mxc Multi sex combs, isoform A, Drosophila melanogaster

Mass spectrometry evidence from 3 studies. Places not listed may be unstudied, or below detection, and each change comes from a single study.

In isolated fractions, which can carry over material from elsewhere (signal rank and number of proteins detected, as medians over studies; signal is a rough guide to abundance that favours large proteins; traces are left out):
embryo, nuclear matrix | no. 230 of 1300 (1 study)
Kc167 cells, nucleus | no. 1000 of 3600 (1 study)

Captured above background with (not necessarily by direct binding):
anti-RPII215 IP vs control IgG IP, untreated cells, in immunoprecipitates from Drosophila melanogaster S2 cells: quantified only in RPII215 IP untreated (n=6)
anti-RPII215 IP from UV-irradiated cells vs control IgG IP, in immunoprecipitates from Drosophila melanogaster S2 cells: quantified only in RPII215 IP UV (n=6)